Title: Chlamydomonas reinhardtii Uncharacterized protein (CHLRE_06g307250v5)

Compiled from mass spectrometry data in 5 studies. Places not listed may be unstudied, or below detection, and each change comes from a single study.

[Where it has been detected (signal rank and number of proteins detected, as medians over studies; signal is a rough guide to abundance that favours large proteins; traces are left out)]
- cultured cells; no. 2300 of 7100 (3 studies, 1200 to 3500)

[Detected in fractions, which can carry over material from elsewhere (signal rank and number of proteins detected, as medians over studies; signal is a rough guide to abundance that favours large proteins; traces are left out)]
- cultured cells, nucleus; no. 140 of 460 (1 study)

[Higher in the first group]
- Chlamydomonas reinhardtii CC-4349 cells grown photoautotrophically; very low CO2 (24 h) vs high CO2, in wild type: 1.5x (n=6)